**Toxoplasma gondii TGGT1_273960 chaperonin GroS protein**

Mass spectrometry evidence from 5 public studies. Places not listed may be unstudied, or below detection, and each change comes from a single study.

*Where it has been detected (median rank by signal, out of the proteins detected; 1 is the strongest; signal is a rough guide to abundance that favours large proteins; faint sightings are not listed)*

- tachyzoites; no. 550 of 4400 (3 studies, 440 to 820)
- cultured cells; no. 510 of 2600 (1 study)

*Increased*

- Toxoplasma gondii infection vs uninfected — cultured human cells — quantified only in infected (n=6)